Title: Proteins captured on tagged tumour EV RNA in human Jurkat T cells after 3 h of co-incubation [1-258 of 517]

Extracellular vesicles (EVs) can deliver RNA to recipient cells. EVs from RBE cells, a human IDH1-mutant intrahepatic cholangiocarcinoma line, had their RNA tagged before being added to Jurkat T cells for 3 h. The cells were then crosslinked, and proteins attached to the tagged EV RNA were pulled down and compared with a control labelling.

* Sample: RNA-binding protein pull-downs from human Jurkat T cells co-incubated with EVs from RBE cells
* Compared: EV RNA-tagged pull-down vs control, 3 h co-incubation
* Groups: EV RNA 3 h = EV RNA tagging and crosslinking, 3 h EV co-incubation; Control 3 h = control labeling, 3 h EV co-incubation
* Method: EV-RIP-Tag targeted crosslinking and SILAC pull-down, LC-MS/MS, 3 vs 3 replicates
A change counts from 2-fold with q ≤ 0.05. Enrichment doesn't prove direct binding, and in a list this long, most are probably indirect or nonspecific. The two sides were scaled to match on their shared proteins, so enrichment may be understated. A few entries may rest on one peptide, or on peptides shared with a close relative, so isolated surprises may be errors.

Of 2336 proteins tested, 517 were enriched.

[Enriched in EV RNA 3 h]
* BIRC6: 25×
* PHIP: 17×
* NUP153: 16×
* ZZEF1: 15×
* GYS1: 13×
* XPA: 13×
* INPP4A: 12×
* SETD1A: 12×
* HELZ: 12×
* CHD8: 12×
* NELFCD: 12×
* NF1: 12×
* DNTTIP2: 11×
* FHIP2A: 11×
* TTC27: 11×
* UBR2: 11×
* SPAG5: 9.9×
* UQCRC1: 9.6×
* HECTD4: 9.3×
* GTPBP1: 9×
* IMMT: 9×
* IQGAP2: 8.7×
* AHCTF1: 8.6×
* PSMD5: 8.4×
* MAP2K3: 8.3×
* VARS2: 8×
* MOCS3: 7.9×
* MON2: 7.7×
* NFS1: 7.7×
* HERC2: 7.7×
* UBR1: 7.6×
* SEC24B: 7.6×
* SEC23A: 7.6×
* PRKCH: 7.5×
* WDR6: 7.5×
* EIF3L: 7.5×
* ATAD3B: 7.3×
* WDR75: 7.3×
* ECPAS: 7.1×
* PSMD6: 7.1×
* PPP4R1: 7.1×
* CAND2: 7×
* ASMTL: 6.9×
* WAPL: 6.7×
* ZGPAT: 6.6×
* OAS3: 6.6×
* ACSF2: 6.5×
* PTPN6: 6.4×
* CIAO1: 6.3×
* NT5DC2: 6.3×
* ARAP1: 6.2×
* RTCA: 6.2×
* AP2A2: 6.2×
* HERC1: 6×
* ESPL1: 6×
* PNPLA6: 6×
* CKAP5: 5.9×
* NAA15: 5.9×
* ERCC2: 5.8×
* OSBPL8: 5.8×
* EIF2AK2: 5.8×
* ANKLE2: 5.8×
* NIPBL: 5.7×
* RBM15B: 5.6×
* SPG11: 5.6×
* KRR1: 5.6×
* SKIC8: 5.6×
* DIP2B: 5.6×
* NOL10: 5.4×
* DNM1L: 5.4×
* UGDH: 5.4×
* NUP214: 5.4×
* PRPF4: 5.4×
* NUDT2: 5.3×
* IDI1: 5.3×
* AFG2B: 5.2×
* RAB5A: 5.1×
* DENND4B: 5.1×
* USP47: 5.1×
* SKIC2: 5×
* TMEM201: 5×
* CARM1: 4.9×
* PSMD1: 4.9×
* AKAP8: 4.9×
* PRKCQ: 4.9×
* BRD1: 4.8×
* SPTLC1: 4.8×
* USP15: 4.8×
* BMS1: 4.7×
* DMXL2: 4.7×
* TRIM65: 4.7×
* ANKRD28: 4.6×
* GRPEL1: 4.6×
* GNB1: 4.6×
* DPP3: 4.6×
* SH3GLB1: 4.4×
* ORC3: 4.4×
* TAF4: 4.3×
* GATAD2B: 4.3×
* LSM4: 4.3×
* VPS18: 4.3×
* NIP7: 4.3×
* CPSF2: 4.2×
* TACO1: 4.2×
* CMAS: 4.2×
* IPO5: 4.2×
* THOC2: 4.1×
* DNTTIP1: 4.1×
* ZNF638: 4.1×
* VAC14: 4.1×
* ANKFY1: 4.1×
* DOP1B: 4.1×
* WDR81: 4×
* CDCA7L: 4×
* SUN2: 4×
* POLR2C: 4×
* TYSND1: 3.9×
* FKBP5: 3.9×
* MRPS31: 3.9×
* IPO8: 3.9×
* TRIM27: 3.8×
* ASCC3: 3.8×
* SLC4A7: 3.8×
* POLRMT: 3.8×
* PASK: 3.8×
* RIOK1: 3.8×
* DNAJC13: 3.7×
* SMARCAD1: 3.7×
* ZW10: 3.7×

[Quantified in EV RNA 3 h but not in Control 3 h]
* MCM3AP: 3/3 replicates
* SUN1: 3/3 replicates
* YTHDC2: 3/3 replicates
* TPP2: 3/3 replicates
* USP34: 3/3 replicates
* HEATR5B: 3/3 replicates
* PYROXD1: 3/3 replicates
* DYNC2H1: 3/3 replicates
* THADA: 3/3 replicates
* FNBP1: 3/3 replicates
* DDOST: 3/3 replicates
* EP300: 3/3 replicates
* PCIF1: 3/3 replicates
* LENG8: 3/3 replicates
* FAM234A: 3/3 replicates
* SLK: 3/3 replicates
* SKA1: 3/3 replicates
* ACAD9: 3/3 replicates
* PRSS35: 3/3 replicates
* SMYD2: 3/3 replicates
* CEP250: 3/3 replicates
* NVL: 3/3 replicates
* USP36: 3/3 replicates
* DNTT: 3/3 replicates
* IPO11: 3/3 replicates
* NISCH: 3/3 replicates
* SKIC3: 3/3 replicates
* HYOU1: 3/3 replicates
* HIP1R: 3/3 replicates
* FADD: 3/3 replicates
* RTTN: 3/3 replicates
* TMEM9B: 3/3 replicates
* DUS1L: 3/3 replicates
* MAP1S: 3/3 replicates
* AKAP9: 3/3 replicates
* CUL9: 3/3 replicates
* GSK3A: 3/3 replicates
* SPTBN2: 3/3 replicates
* VPS50: 3/3 replicates
* DHX40: 3/3 replicates
* VPS11: 3/3 replicates
* ACSL4: 3/3 replicates
* MSL2: 3/3 replicates
* TBC1D4: 3/3 replicates
* KIF23: 3/3 replicates
* DCTN1: 3/3 replicates
* AP1G1: 3/3 replicates
* UBE4B: 3/3 replicates
* ALDH3A2: 3/3 replicates
* FANCA: 3/3 replicates
* VPS53: 3/3 replicates
* NSRP1: 3/3 replicates
* DMXL1: 3/3 replicates
* INPP5B: 3/3 replicates
* OSBPL3: 3/3 replicates
* EIF2B3: 3/3 replicates
* QRSL1: 3/3 replicates
* MRM1: 3/3 replicates
* APPL1: 3/3 replicates
* PPP4R2: 3/3 replicates
* MRPS7: 3/3 replicates
* SEPHS1: 3/3 replicates
* MTR: 3/3 replicates
* NBEA: 3/3 replicates
* IRAK4: 3/3 replicates
* FCSK: 3/3 replicates
* USP19: 3/3 replicates
* HDAC6: 3/3 replicates
* OPLAH: 3/3 replicates
* LLGL1: 3/3 replicates
* EXOSC1: 3/3 replicates
* RANBP9: 3/3 replicates
* RPAIN: 3/3 replicates
* PTRH1: 3/3 replicates
* TFCP2: 3/3 replicates
* YY1: 3/3 replicates
* RALGAPB: 3/3 replicates
* KANSL1: 3/3 replicates
* NLRC3: 3/3 replicates
* TEX10: 3/3 replicates
* PELI2: 3/3 replicates
* AKAP17A: 3/3 replicates
* WRN: 3/3 replicates
* CCDC148: 3/3 replicates
* ORC5: 3/3 replicates
* SLC25A3: 3/3 replicates
* POM121C: 3/3 replicates
* TOPBP1: 3/3 replicates
* NRDE2: 3/3 replicates
* LAMP3: 3/3 replicates
* ZC3H13: 3/3 replicates
* QTRT2: 3/3 replicates
* FAF1: 3/3 replicates
* CEP76: 3/3 replicates
* DFFB: 3/3 replicates
* CLASP1: 3/3 replicates
* WDR11: 3/3 replicates
* WDFY3: 3/3 replicates
* POLR1F: 3/3 replicates
* NOC3L: 3/3 replicates
* TAOK3: 3/3 replicates
* TEX30: 3/3 replicates
* CUL2: 3/3 replicates
* MARK2: 3/3 replicates
* MYB: 3/3 replicates
* MPI: 3/3 replicates
* NRBP1: 3/3 replicates
* COG4: 3/3 replicates
* DTL: 3/3 replicates
* MCM10: 3/3 replicates
* HAUS3: 3/3 replicates
* POLG: 3/3 replicates
* CXXC1: 3/3 replicates
* MVK: 3/3 replicates
* MCCC1: 3/3 replicates
* HAUS8: 3/3 replicates
* HLTF: 3/3 replicates
* MARK3: 3/3 replicates
* FIRRM: 3/3 replicates
* MRPL17: 3/3 replicates
* MRPS35: 3/3 replicates
* ARHGEF18: 3/3 replicates
* PSME3: 3/3 replicates
* NEDD1: 3/3 replicates
* SLC12A9: 3/3 replicates
* KIFBP: 3/3 replicates
* LY9: 3/3 replicates
* MDC1: 3/3 replicates
* PSMB1: 3/3 replicates

Nuclear pore and mRNA export components stand out: NUP153, ELYS (AHCTF1) and MCM3AP (GANP). Large ubiquitin ligases are also prominent, among them BIRC6, UBR2 and HECTD4, and the RNA helicase YTHDC2 is seen only in the labelled pull-down. These are co-captured proteins, so some may be indirect partners rather than direct RNA binders.